## Solanum lycopersicum Ribosomal protein L3 (RPL3) [Q6SKP4]

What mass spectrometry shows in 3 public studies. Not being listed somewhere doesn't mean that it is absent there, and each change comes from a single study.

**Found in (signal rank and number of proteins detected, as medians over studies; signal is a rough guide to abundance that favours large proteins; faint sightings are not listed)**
stamen; #72 of 2100 (1 study)
leaf; #140 of 2100 (1 study)

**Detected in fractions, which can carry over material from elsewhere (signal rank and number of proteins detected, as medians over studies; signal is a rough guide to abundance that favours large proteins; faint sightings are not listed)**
phloem exudate; #120 of 1900 (1 study)